## Protein phosphatase 1 regulatory subunit 12A (PPP1R12A) in Gallus gallus

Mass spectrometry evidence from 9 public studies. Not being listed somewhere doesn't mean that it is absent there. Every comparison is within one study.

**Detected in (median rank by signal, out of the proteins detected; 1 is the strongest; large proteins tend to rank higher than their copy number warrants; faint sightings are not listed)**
- bursa of Fabricius (Gallus gallus with Reticuloendotheliosis virus); #220 of 5600 (1 study)
- midbrain; #610 of 5800 (1 study)
- embryonic fibroblasts; #640 of 2300 (1 study)
- DT40 cells; #1000 of 5100 (2 studies, 900 to 1100)
- brain; #2200 of 6300 (1 study)
- chondrogenic micromass culture; #2700 of 5900 (1 study)
- liver; #3100 of 5300 (1 study)

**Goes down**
- day 6 vs day 1 of chondrogenic culture [chondrogenic micromass cultures from chicken embryonic limb bud chondroprogenitor cells]: 2-fold (n=3)
- transfected poly(I:C) (6 h) vs mock [SILAC-labelled chicken DF-1 fibroblast cells]: 3.4-fold (n=2)